Mitogen-activated protein kinase (LOC106600714) in Salmo salar

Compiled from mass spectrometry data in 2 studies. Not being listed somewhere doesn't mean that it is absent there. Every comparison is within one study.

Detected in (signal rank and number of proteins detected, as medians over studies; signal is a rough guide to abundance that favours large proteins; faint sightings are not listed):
telencephalon | no. 380 of 9700 (1 study)
medulla oblongata | no. 500 of 9100 (1 study)
optic tectum | no. 620 of 9400 (1 study)
pituitary gland | no. 660 of 9400 (1 study)
cerebellum | no. 760 of 9300 (1 study)
skin mucus | no. 590 of 860 (1 study)